**murD (UDP-N-acetylmuramoylalanine--D-glutamate ligase), Escherichia coli [P14900]**

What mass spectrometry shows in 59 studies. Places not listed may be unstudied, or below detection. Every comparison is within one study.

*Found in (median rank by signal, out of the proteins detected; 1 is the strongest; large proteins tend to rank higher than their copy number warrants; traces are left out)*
cultured cells (Escherichia coli with Escherichia virus T7) | rank 660 of 2700 (1 study)
cultured cells (Escherichia coli with Piromyces finnis) | rank 640 of 1600 (1 study)
cultured cells | rank 770 of 1900 (54 studies, middle half 630 to 900)
biofilm | rank 1100 of 2100 (2 studies, 870 to 1300)
cultured cells (Escherichia coli with Escherichia phage hildybeyeler) | rank 1200 of 2400 (1 study)
cultured cells (Escherichia coli with Eggerthella lenta) | rank 890 of 1300 (1 study)
biofilm (Proteus mirabilis with Escherichia coli with Enterococcus faecalis) | rank 2700 of 5700 (1 study)
biofilm (Proteus mirabilis with Escherichia coli) | rank 2600 of 5300 (1 study)

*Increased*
Escherichia coli K-12 cells growing in LB | 90 min outgrowth vs stationary phase (0 min) | 2.4-fold (n=2)
Escherichia coli ATCC 25922 grown to early stationary phase in Mueller-Hinton broth | nitroxoline-resistant mutant M10 vs wild type | 1.6-fold (n=4)

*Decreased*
engineered formatotrophic Escherichia coli K4 strains carrying the mevalonate pathway plasmid | evolved K4Me2 vs K4e parental strain, during mevalonate production | 2.7-fold (n=4)